## Sus scrofa CTNNA2 (Catenin alpha-2)

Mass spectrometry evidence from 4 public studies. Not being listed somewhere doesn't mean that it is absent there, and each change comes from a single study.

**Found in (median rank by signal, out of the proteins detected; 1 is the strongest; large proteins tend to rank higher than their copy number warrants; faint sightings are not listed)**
- pancreatic ductal organoids  no. 790 of 8300 (1 study)
- caudate nucleus  no. 930 of 5100 (1 study)
- cerebral cortex  no. 1200 of 4600 (1 study)
- IPEC-J2 cells  no. 1300 of 2000 (1 study)
- endometrium  no. 3500 of 5100 (1 study)